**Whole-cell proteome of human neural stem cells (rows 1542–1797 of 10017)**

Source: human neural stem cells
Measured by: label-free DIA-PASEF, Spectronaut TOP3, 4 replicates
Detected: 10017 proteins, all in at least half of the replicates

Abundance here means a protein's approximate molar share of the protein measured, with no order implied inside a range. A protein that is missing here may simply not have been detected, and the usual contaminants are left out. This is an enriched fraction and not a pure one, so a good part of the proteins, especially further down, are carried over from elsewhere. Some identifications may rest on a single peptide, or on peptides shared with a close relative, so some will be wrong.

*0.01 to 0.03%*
AARS2	annotated in: mitochondrion
ABCD3	annotated in: peroxisome
ABL1	annotated in: cytoplasm and cytoskeleton
ACAA2	annotated in: mitochondrion
ACADVL	annotated in: mitochondrion
ACO1	annotated in: cytoplasm and cytosol
AGFG1	annotated in: nucleus and cytoplasmic vesicle
AK3	annotated in: mitochondrion
ANKS1B	annotated in: cytoplasm and nucleus
AP3D1	annotated in: cytoplasm and Golgi
ARHGAP1	annotated in: cytoplasm
ASAH1	annotated in: lysosome and secreted
ASH2L	annotated in: nucleus
ASPM	annotated in: cytoplasm and cytoskeleton
ATL2	annotated in: endoplasmic reticulum
AUH	annotated in: mitochondrion
BAIAP2	annotated in: cytoplasm and membrane
BCL2L13	annotated in: mitochondrion and nucleus
C11orf98
CAPN1	annotated in: cytoplasm and cell membrane
CCDC124	annotated in: cytoplasm and cytoskeleton
CCDC134	annotated in: endoplasmic reticulum and secreted
CD47	annotated in: cell membrane
CEBPZ	annotated in: nucleus
CEP43	annotated in: cytoplasm and cytoskeleton
CHAMP1	annotated in: nucleus and chromosome
CKAP2	annotated in: cytoplasm and cytoskeleton
CLINT1	annotated in: cytoplasm and perinuclear region
CLPP	annotated in: mitochondrion
CNPY2	annotated in: endoplasmic reticulum
CNST	annotated in: cell membrane and Golgi
COL6A3	annotated in: secreted and extracellular space
COPS8	annotated in: cytoplasm and nucleus
COX5A	annotated in: mitochondrion
CPS1	annotated in: mitochondrion and nucleus
CPVL
CRKL
CRTAP	annotated in: secreted and extracellular space
CSK	annotated in: cytoplasm and cell membrane
CSNK2A1	annotated in: nucleus
CSPG4	annotated in: cell membrane and apical cell membrane
CSTF2T	annotated in: nucleus
CXXC1	annotated in: nucleus
DARS2	annotated in: mitochondrion
DCXR	annotated in: membrane
DDX54	annotated in: nucleus and nucleolus
DENR	annotated in: cytoplasm
DERL1	annotated in: endoplasmic reticulum
DESI2	annotated in: cytoplasm
DHFR	annotated in: mitochondrion and cytoplasm
DIDO1	annotated in: cytoplasm and nucleus
DLG1	annotated in: cell membrane and basolateral cell membrane
DNMT1	annotated in: nucleus
EFNB1	annotated in: cell membrane and membrane raft
ERGIC1	annotated in: endoplasmic reticulum and Golgi
EXOSC10	annotated in: cytoplasm and nucleus
EXOSC5	annotated in: nucleus and nucleolus
FADS1	annotated in: endoplasmic reticulum and mitochondrion
FANCI	annotated in: nucleus and cytoplasm
FARP1	annotated in: cell membrane and synapse
FIP1L1	annotated in: nucleus
FRG1	annotated in: nucleus and cajal body
FUNDC2	annotated in: mitochondrion and nucleus
GAA	annotated in: lysosome
GADD45GIP1	annotated in: mitochondrion and nucleus
GALNT1	annotated in: Golgi and secreted
GALNT2	annotated in: Golgi and secreted
GIT1	annotated in: cytoplasm and synapse
GLB1	annotated in: lysosome and cytoplasm
GLIPR2	annotated in: Golgi
GNA11	annotated in: cell membrane and cytoplasm
GNB4
GOT1	annotated in: cytoplasm
GPC1	annotated in: cell membrane and endosome
GPC6	annotated in: cell membrane and secreted
GPHN	annotated in: postsynaptic cell membrane and cell membrane
GTF3C1	annotated in: nucleus
GTF3C3	annotated in: nucleus
HDAC2	annotated in: nucleus and cytoplasm
HDGFL2	annotated in: nucleus and cytoplasm
HGS	annotated in: cytoplasm and early endosome membrane
HMGN2	annotated in: nucleus and cytoplasm
HSPBP1
IARS2	annotated in: mitochondrion
IER3IP1	annotated in: endoplasmic reticulum
ILKAP	annotated in: cytoplasm
IREB2	annotated in: cytoplasm
IRGQ	annotated in: lysosome and cytoplasmic vesicle
IVD	annotated in: mitochondrion
JAM3	annotated in: cell membrane and cell junction
KDSR	annotated in: endoplasmic reticulum
KMT2B	annotated in: nucleus
LAMC1	annotated in: secreted and extracellular space
LAMP2	annotated in: lysosome and endosome membrane
LIG1	annotated in: nucleus
LMAN2L	annotated in: endoplasmic reticulum and Golgi
LNPK	annotated in: endoplasmic reticulum
LRATD2
LSS	annotated in: endoplasmic reticulum
LYAR	annotated in: nucleus and nucleolus
LZTFL1	annotated in: cytoplasm
MANBA	annotated in: lysosome
MAPK3	annotated in: cytoplasm and nucleus
MAVS	annotated in: mitochondrion and peroxisome
MCCC2	annotated in: mitochondrion
MCMBP	annotated in: nucleus
MCTS1	annotated in: cytoplasm
MCU	annotated in: mitochondrion
MON1A
MOV10	annotated in: cytoplasm and p-body
MRE11	annotated in: nucleus and chromosome
MRPL11	annotated in: mitochondrion
MRPL22	annotated in: mitochondrion
MRPL23	annotated in: mitochondrion
MRPL37	annotated in: mitochondrion
MRPL38	annotated in: mitochondrion
MRPS15	annotated in: mitochondrion
MRPS18B	annotated in: mitochondrion
MRPS31	annotated in: mitochondrion
MRPS34	annotated in: mitochondrion
MRPS7	annotated in: mitochondrion
MTCH2	annotated in: mitochondrion
MVD	annotated in: cytoplasm
MYO9A	annotated in: membrane and cytoplasm
NARS2	annotated in: mitochondrion
NAT10	annotated in: nucleus and nucleolus
NAT14	annotated in: membrane
NCAPG	annotated in: nucleus and cytoplasm
NCLN	annotated in: endoplasmic reticulum
NCOA5	annotated in: nucleus
NDUFAF2	annotated in: mitochondrion
NDUFS1	annotated in: mitochondrion
NELFE	annotated in: nucleus and chromosome
NEO1	annotated in: cell membrane
NHLRC2	annotated in: cytoplasm and cytosol
NIT2	annotated in: cytoplasm
NOL9	annotated in: nucleus and nucleolus
NRDC	annotated in: mitochondrion and cell projection
NSUN2	annotated in: nucleus and nucleolus
NT5DC2	annotated in: cytoplasm
NTPCR
NUCKS1	annotated in: nucleus and chromosome
NUDCD1	annotated in: cytoplasm and nucleus
NUP188	annotated in: nucleus and nuclear pore complex
NUP37	annotated in: chromosome and centromere
NUP50	annotated in: nucleus and nuclear pore complex
NUP85	annotated in: nucleus and nuclear pore complex
NVL	annotated in: nucleus and nucleoplasm
NXF1	annotated in: nucleus and nucleoplasm
OAT	annotated in: mitochondrion
OSBP	annotated in: cytoplasm and cytosol
PALS2	annotated in: membrane
PCCA	annotated in: mitochondrion
PDCD11	annotated in: nucleus and nucleolus
PDCD6	annotated in: endoplasmic reticulum and cytoplasmic vesicle
PFKP	annotated in: cytoplasm
PGRMC2	annotated in: membrane and nucleus
PITPNB	annotated in: Golgi and endoplasmic reticulum
PLBD2	annotated in: lysosome
PLOD1	annotated in: rough endoplasmic reticulum membrane
PLRG1	annotated in: nucleus
PNPT1	annotated in: cytoplasm and mitochondrion
POLD2	annotated in: nucleus
POLD3	annotated in: cytoplasm and nucleus
POLR2B	annotated in: nucleus
PPFIA1	annotated in: cytoplasm and cell cortex
PPIL4	annotated in: nucleus
PPP1R7	annotated in: nucleus
PPP2R5E	annotated in: cytoplasm
PPP4R3A	annotated in: cytoplasm and cytoskeleton
PREP	annotated in: cytoplasm
PRIM2
PRPF38B	annotated in: nucleus
PSMD8
PSMF1	annotated in: cytoplasm and endoplasmic reticulum
PSMG1	annotated in: cytoplasm and endoplasmic reticulum
PTGIS	annotated in: endoplasmic reticulum
PTPA	annotated in: cytoplasm and nucleus
PTPRF	annotated in: membrane
PUDP
PYGB
QPRT
QTRT1	annotated in: cytoplasm and mitochondrion
RAB5B	annotated in: cell membrane and early endosome membrane
RAD50	annotated in: nucleus and chromosome
RAD51	annotated in: nucleus and cytoplasm
RBM4	annotated in: nucleus and nucleolus
RBP1	annotated in: cytoplasm and lipid droplet
RHOT1	annotated in: mitochondrion
RIN1	annotated in: cytoplasm and membrane
RNF20	annotated in: nucleus
RNPEPL1
RPAP3
RPL36AL	annotated in: cytoplasm
RPS4Y2
RPS6KB1	annotated in: synapse and synaptosome
RSU1
SAFB	annotated in: nucleus
SAMM50	annotated in: mitochondrion and cytoplasm
SARS1	annotated in: cytoplasm and nucleus
SDHB	annotated in: mitochondrion
SEC23IP	annotated in: cytoplasmic vesicle and copii-coated vesicle membrane
SEC61G	annotated in: endoplasmic reticulum
SEC63	annotated in: endoplasmic reticulum
SIN3A	annotated in: nucleus and nucleolus
SLTM	annotated in: nucleus
SMARCD1	annotated in: nucleus
SMCHD1	annotated in: chromosome
SMG1	annotated in: nucleus and cytoplasm
SNRPB2	annotated in: nucleus
SNX2	annotated in: early endosome membrane and cell projection
SNX3	annotated in: early endosome and cytoplasmic vesicle
SOX2	annotated in: nucleus and cytoplasm
SPARC	annotated in: secreted and extracellular space
SRC	annotated in: cell membrane and mitochondrion
SRP54	annotated in: nucleus and cytoplasm
SSU72	annotated in: nucleus and cytoplasm
STAT1	annotated in: cytoplasm and nucleus
STK26	annotated in: cytoplasm and Golgi
STRBP	annotated in: cytoplasm
STRN4	annotated in: cytoplasm
SYNJ2BP	annotated in: mitochondrion
TAF15	annotated in: nucleus and cytoplasm
TBCE	annotated in: cytoplasm and cytoskeleton
TDP1	annotated in: nucleus and cytoplasm
TIMM44	annotated in: mitochondrion
TLE3	annotated in: nucleus
TM9SF3	annotated in: membrane
TMED4	annotated in: endoplasmic reticulum
TMED7	annotated in: endoplasmic reticulum and Golgi
TMEM43	annotated in: endoplasmic reticulum and nucleus
TMOD3	annotated in: cytoplasm and cytoskeleton
TMX4	annotated in: nucleus and endoplasmic reticulum
TUBB6	annotated in: cytoplasm and cytoskeleton
UBE2O	annotated in: cytoplasm and nucleus
UBQLN2	annotated in: cytoplasm and nucleus
UBR4	annotated in: cytoplasm and cytoskeleton
UBXN4	annotated in: endoplasmic reticulum and nucleus
UCHL3	annotated in: cytoplasm
UNC119B	annotated in: cell projection and cilium
UQCRFS1	annotated in: mitochondrion
USP11	annotated in: nucleus and cytoplasm
USP47	annotated in: cytoplasm
UTP3	annotated in: nucleus and nucleolus
VPS13A	annotated in: mitochondrion and endoplasmic reticulum
VPS25	annotated in: cytoplasm and endosome membrane
VPS29	annotated in: cytoplasm and membrane
VRK1	annotated in: nucleus and cytoplasm
WDHD1	annotated in: nucleus and nucleoplasm
WDR12	annotated in: nucleus and nucleolus
WDR70
WIZ	annotated in: nucleus
ZFR	annotated in: nucleus and cytoplasm
ZMPSTE24	annotated in: endoplasmic reticulum and nucleus
ZNF512	annotated in: nucleus
ZW10	annotated in: cytoplasm and endoplasmic reticulum